# ybhA, Pyridoxal phosphate phosphatase YbhA in Escherichia coli

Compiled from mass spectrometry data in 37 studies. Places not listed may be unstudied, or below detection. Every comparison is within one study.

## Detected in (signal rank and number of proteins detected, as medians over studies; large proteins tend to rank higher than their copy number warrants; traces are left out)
* cultured cells | rank 1000 of 2100 (29 studies, middle half 890 to 1200)
* cultured cells (Escherichia coli with Escherichia virus T7) | rank 1300 of 2700 (1 study)
* cultured cells (Escherichia coli with Escherichia phage hildybeyeler) | rank 1600 of 2400 (1 study)

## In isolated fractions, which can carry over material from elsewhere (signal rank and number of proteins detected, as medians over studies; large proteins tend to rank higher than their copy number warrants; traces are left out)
* cultured cells, insoluble fraction | rank 320 of 1100 (1 study)
* cultured cells, protein aggregates | rank 500 of 2400 (1 study)

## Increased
* biofilms of Escherichia coli strain Ec223 | TMN vs water control | 3.1× (n=4)
* biofilms of Escherichia coli strain Ec775 | TMN vs water control | 2.3× (n=4)
* biofilms of Escherichia coli variant TMN_2 derived from strain Ec723 | TMN vs water control | 2.9× (n=4)
* Escherichia coli W3110 Δrha cells carrying a rhamnose-inducible expression vector, grown in LB | periplasmic hGH production (DsbA signal peptide) vs empty vector | 3.3× (n=3)
* Escherichia coli W3110 Δrha cells carrying a rhamnose-inducible expression vector, grown in LB | periplasmic hGH production (Hbp signal peptide) vs empty vector | 1.8× (n=3)
* Escherichia coli W3110 Δrha cells carrying a rhamnose-inducible expression vector, grown in LB | periplasmic hGH production (OmpA signal peptide) vs empty vector | 2.9× (n=3)
* Escherichia coli K-12 MG1655 cells grown in Gutnick minimal medium and nitrogen-starved for 24 h | hfq deletion vs wild type | 1.6× (n=3)
* Escherichia coli ATCC 25922 grown to early stationary phase in Mueller-Hinton broth | nitroxoline-resistant mutant M1 vs wild type | 2× (n=4)
* Escherichia coli K-12 MG1655 cultures | lon E240K suppressor vs rnpA49 parent, both at 30 C | 1.3× (n=2)
* Escherichia coli K-12 MG1655 cultures | lon E240K suppressor vs rnpA49 parent, both at 40 C | 1.6× (n=2)
* Escherichia coli K-12 MG1655 cultures | 5x rnpA49 amplification vs rnpA49 parent, both at 40 C | 1.3× (n=2)
* Escherichia coli BW25113 cells grown in M9 minimal medium | glucose plus casamino acids vs glucose only, argR deletion | 1.6× (n=3)

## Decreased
* Escherichia coli K-12 cells | valine added vs no addition, editing-deficient IleRS with clpB deletion | 1.7× (n=4)
* Escherichia coli K-12 cells | valine added vs no addition, editing-deficient IleRS | 1.6× (n=4)
* soluble fraction of E. coli delta metC cells grown in minimal medium to stationary phase | Resc4 expression vs natural metC expression | 1.6× (n=3)